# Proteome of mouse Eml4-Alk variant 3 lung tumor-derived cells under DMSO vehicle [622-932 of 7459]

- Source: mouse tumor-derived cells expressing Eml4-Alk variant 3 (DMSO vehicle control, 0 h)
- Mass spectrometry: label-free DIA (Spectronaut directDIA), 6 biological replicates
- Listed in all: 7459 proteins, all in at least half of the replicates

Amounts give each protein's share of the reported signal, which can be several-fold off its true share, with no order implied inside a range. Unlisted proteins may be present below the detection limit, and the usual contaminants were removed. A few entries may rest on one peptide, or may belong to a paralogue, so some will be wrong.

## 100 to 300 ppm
- 2210010C04Rik [Q9CPN9]
- Aacs [Q9D2R0]
- Abcf2 [Q99LE6]
- Abracl [Q4KML4]
- Acaa1a [Q921H8]
- Acaa2 [Q8BWT1]
- Acadl [P51174]
- Acat1 [Q8QZT1]
- Aco1 [P28271]
- Acp1 [Q9D358]
- Acsl4 [Q9QUJ7]
- Actr1a [P61164]
- Actr2 [P61161]
- Ahcyl2 [Q68FL4]
- Aifm1 [Q9Z0X1]
- Aimp1 [P31230]
- Aimp2 [Q8R010]
- Ak2 [Q9WTP6]
- Alcam [E9Q3Q6]
- Aldh18a1 [Q9Z110]
- Ampd2 [Q9DBT5]
- Anxa7 [Q07076]
- Ap1b1 [O35643]
- Ap2b1 [Q9DBG3]
- Apex1 [P28352]
- Aqp5 [Q9WTY4]
- Arcn1 [Q5XJY5]
- Arf4 [P61750]
- Arl6ip5 [Q8R5J9]
- Arpc5 [Q9CPW4]
- Atox1 [O08997]
- Atp1b1 [P14094]
- Atp1b3 [P97370]
- Atp5f1d [Q9D3D9]
- Atp5me [Q06185]
- Atp5pb [Q9CQQ7]
- Atp6v1a [P50516]
- Bag6 [Q9Z1R2]
- Banf1 [O54962]
- Bclaf1 [Q8K019]
- Bin1 [A0A3Q4EBK4]
- Btf3 [Q64152]
- Ca2 [P00920]
- Cald1 [Q8VCQ8]
- Cand1 [Q6ZQ38]
- Capza2 [P47754]
- Cars1 [Q9ER72]
- Cd2ap [Q9JLQ0]
- Cdc5l [Q6A068]
- Cdk17 [Q8K0D0]
- Celf1 [P28659]
- Cfdp1 [O88271]
- Chmp4b [Q9D8B3]
- Clta [B1AWE0]
- Cluh [A0A0R4J140]
- Cnbp [P53996]
- Col1a1 [P11087]
- Copb1 [Q9JIF7]
- Copb2 [O55029]
- Cpne1 [Q8C166]
- Cpsf6 [Q6NVF9]
- Crk [Q64010]
- Crkl [P47941]
- Csnk2a1 [Q60737]
- Ctbp2 [Q91YZ2]
- Ctnna1 [P26231]
- Ctnnb1 [Q02248]
- Ctps1 [P70698]
- Cyb5a [P56395]
- Cyfip1 [Q7TMB8]
- Dad1 [P61804]
- Dcps [Q9DAR7]
- Ddx1 [Q91VR5]
- Ddx23 [D3Z0M9]
- Ddx31 [Q6NZQ2]
- Ddx39a [Q8VDW0]
- Dek [Q7TNV0]
- Dlat [Q8BMF4]
- Dld [O08749]
- Dnaja1 [P63037]
- Dnaja2 [Q9QYJ0]
- Dnase1 [P49183]
- Dnmt1 [P13864]
- Dnpep [Q9Z2W0]
- Dpp3 [Q99KK7]
- Dync1i2 [O88487]
- Dynll1 [P63168]
- Echs1 [Q8BH95]
- Edc4 [A0A0R4J1Q0]
- Ehd1 [Q9WVK4]
- Ehd2 [Q8BH64]
- Ehd4 [Q9EQP2]
- Eif1ax [Q8BMJ3]
- Eif3d [O70194]
- Eif3g [Q9Z1D1]
- Eif4g2 [F7CBP1]
- Eif5 [P59325]
- Elp3 [Q9CZX0]
- Epb41l2 [O70318]
- Eral1 [Q9CZU4]
- Ergic1 [Q9DC16]
- Fbl [P35550]
- Fdps [Q920E5]
- Fen1 [Q91Z50]
- Fh [P97807]
- Fkbp2 [P45878]
- Fkbp3 [Q62446]
- Ftl1 [Q9CPX4]
- Gclm [O09172]
- Gcn1 [E9PVA8]
- Get3 [O54984]
- Gfm1 [Q8K0D5]
- Glrx3 [Q9CQM9]
- Gls [D3Z7P3]
- Gnl1 [P36916]
- Gpd1 [P13707]
- Gps1 [G3UXW9]
- Grpel1 [Q99LP6]
- Gsn [P13020]
- Gspt1 [Q8R050]
- Gss [P51855]
- Gtf2i [Q3UHU8]
- H1-0 [P10922]
- Hadha [Q8BMS1]
- Hdac2 [P70288]
- Hells [Q60848]
- Hmgcs1 [Q8JZK9]
- Hnrnpa0 [Q9CX86]
- Hnrnph3 [D3YWT1]
- Hp1bp3 [Q3TEA8]
- Hsd17b12 [O70503]
- Htra2 [Q9JIY5]
- Ide [F6RPJ9]
- Idh1 [O88844]
- Idh3g [P70404]
- Ilf3 [A0A1L1STE4]
- Inppl1 [Q6P549]
- Ipo7 [Q9EPL8]
- Itga3 [Q62470]
- Itga6 [Q61739]
- Khdrbs1 [Q60749]
- Kif11 [Q6P9P6]
- Lamp2 [P17047]
- Lbr [Q3U9G9]
- Ldb1 [P70662]
- Lman2 [Q9DBH5]
- Lmo7 [E9PYF4]
- Lpp [Q8BFW7]
- Lta4h [P24527]
- Mad2l1 [Q9Z1B5]
- Maoa [Q64133]
- Map4 [P27546]
- Mapre1 [Q61166]
- Mcm4 [P49717]
- Mcm5 [P49718]
- Mcm6 [P97311]
- Med24 [Q99K74]
- Mrto4 [Q9D0I8]
- Ms4a14 [A0A087WSD2]
- Mtatp8 [P03930]
- Mtch2 [Q791V5]
- Mthfd1l [Q3V3R1]
- Mydgf [Q9CPT4]
- Myg1 [Q9JK81]
- Myo5a [D3Z4J3]
- Napa [Q9DB05]
- Ndufa4 [Q62425]
- Ndufs3 [Q9DCT2]
- Ndufv2 [Q9D6J6]
- Nlrx1 [Q3TL44]
- Nmt1 [O70310]
- Nolc1 [E9Q5C9]
- Nomo1 [Q6GQT9]
- Npepps [Q11011]
- Nras [P08556]
- Nsun2 [Q1HFZ0]
- Nutf2 [P61971]
- Oat [P29758]
- Ogdh [Q60597]
- Ogt [Q8CGY8]
- Ola1 [Q9CZ30]
- Otub1 [Q7TQI3]
- Pabpn1 [Q8CCS6]
- Pafah1b1 [P63005]
- Papss1 [Q60967]
- Paxbp1 [P58501]
- Pbdc1 [Q9D0B6]
- Pcbp1 [P60335]
- Pdap1 [Q3UHX2]
- Pdha1 [P35486]
- Pdia4 [P08003]
- Pdlim7 [Q3TJD7]
- Pfdn2 [O70591]
- Pgp [Q8CHP8]
- Pla2g4a [P47713]
- Plin3 [Q9DBG5]
- Plod3 [Q9R0E1]
- Polr2b [Q8CFI7]
- Polr3k [Q9CQZ7]
- Pop1 [Q8K205]
- Por [P37040]
- Ppat [Q8CIH9]
- Ppp1cb [P62141]
- Pqbp1 [Q91VJ5]
- Prdx3 [P20108]
- Prep [Q9QUR6]
- Prpf19 [Q99KP6]
- Prrc2c [Q3TLH4]
- Psap [Q61207]
- Psip1 [Q99JF8]
- Psmb2 [Q9R1P3]
- Psmb3 [Q9R1P1]
- Psmc5 [P62196]
- Psmd11 [Q8BG32]
- Psmd5 [Q8BJY1]
- Psph [Q99LS3]
- Ptgs2 [Q05769]
- Ptms [Q9D0J8]
- Ptpa [P58389]
- Pttg1ip [Q8R143]
- Puf60 [Q3UEB3]
- Pura [P42669]
- Qars1 [Q8BML9]
- Rab14 [Q91V41]
- Rab18 [P35293]
- Rab1a [P62821]
- Rab1b [Q9D1G1]
- Rab2a [P53994]
- Rab6a [P35279]
- Rabepk [Q8VCH5]
- Raly [Q64012]
- Rangap1 [P46061]
- Rbbp4 [Q60972]
- Rcc1 [Q8VE37]
- Rpl19 [P84099]
- Rpl22l1 [Q9D7S7]
- Rpl37a [P61514]
- Rps27 [Q6ZWU9]
- Rps29 [P62274]
- Rtcb [Q99LF4]
- S100a13 [P97352]
- Sae1 [Q9R1T2]
- Samhd1 [Q60710]
- Sarnp [Q9D1J3]
- Sdhb [Q9CQA3]
- Sec31a [Q3UPL0]
- Sec61a1 [P61620]
- Septin11 [Q8C1B7]
- Sf1 [D3YZC9]
- Sf3a1 [Q8K4Z5]
- Sf3a3 [Q9D554]
- Sf3b3 [Q921M3]
- Sf3b6 [P59708]
- Sgta [Q8BJU0]
- Skp1 [Q9WTX5]
- Slc16a1 [P53986]
- Slc25a24 [Q8BMD8]
- Slc29a1 [Q9JIM1]
- Slc3a2 [P10852]
- Smarca5 [Q91ZW3]
- Snrnp200 [Q6P4T2]
- Snrnp70 [Q62376]
- Snrpa [Q62189]
- Snrpb [P27048]
- Snrpd1 [P62315]
- Snu13 [Q9D0T1]
- Snx3 [Q78ZM0]
- Snx5 [Q9D8U8]
- Sptbn1 [Q62261]
- Srsf6 [Q3TWW8]
- Srsf9 [Q9D0B0]
- Ssrp1 [Q08943]
- Stmn1 [P54227]
- Strap [Q9Z1Z2]
- Stt3a [P46978]
- Stxbp2 [Q64324]
- Sub1 [P11031]
- Sumo1 [P63166]
- Syn1 [O88935]
- Tcea1 [P10711]
- Tfg [Q9Z1A1]
- Tfrc [Q62351]
- Thop1 [A0A0R4IZY0]
- Tjp2 [Q9Z0U1]
- Tmod3 [Q9JHJ0]
- Tmpo [Q61029]
- Tnks1bp1 [P58871]
- Tnpo1 [Q8BFY9]
- Tomm70 [Q9CZW5]
- Tpm4 [Q6IRU2]
- Trap1 [Q9CQN1]
- Trim26 [Q99PN3]
- Ttll12 [Q3UDE2]
- Twf1 [Q91YR1]
- Txndc17 [Q9CQM5]
- U2af2 [P26369]
- Ube2c [Q9D1C1]
- Ube2i [P63280]
- Uchl5 [Q9WUP7]
- Ufd1 [P70362]
- Umps [P13439]
- Uqcrc2 [Q9DB77]
- Usp5 [P56399]
- Usp9x [P70398]
- Vapa [Q9WV55]
- Vma12 [Q5SYH2]
- Xpo1 [Q6P5F9]
- Xrn2 [Q9DBR1]
- Yars2 [Q8BYL4]
- Ybx3 [Q9JKB3]
- Zmynd8 [A2A483]